== Chlorocebus sabaeus TRIM25 Tripartite motif containing 25 ==

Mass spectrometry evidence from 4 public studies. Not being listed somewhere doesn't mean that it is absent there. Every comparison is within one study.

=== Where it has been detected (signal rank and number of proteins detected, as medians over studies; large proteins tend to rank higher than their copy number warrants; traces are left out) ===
COS-7 cells — #1900 of 7900 (1 study)
Vero E6 cells — #2500 of 6100 (1 study)
Vero E6 cells (Chlorocebus sabaeus with Severe acute respiratory syndrome coronavirus 2) — #2300 of 4400 (3 studies, 1200 to 2700)